# Staphylococcus aureus speG (Spermidine N(1)-acetyltransferase)

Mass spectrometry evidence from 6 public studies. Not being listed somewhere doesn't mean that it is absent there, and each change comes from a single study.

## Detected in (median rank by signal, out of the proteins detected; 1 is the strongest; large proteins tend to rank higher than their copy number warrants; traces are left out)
  cultured cells; no. 880 of 1400 (5 studies, 420 to 1000)

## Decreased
  Staphylococcus aureus USA300 Lac (JE2) cells | 6 µM L15 (5 h) vs DMSO | 3.1-fold (n=4)
  Staphylococcus aureus USA300 JE2 cultures in BHI broth | cefazolin (16 µg/mL) vs untreated | 1.9-fold (n=3)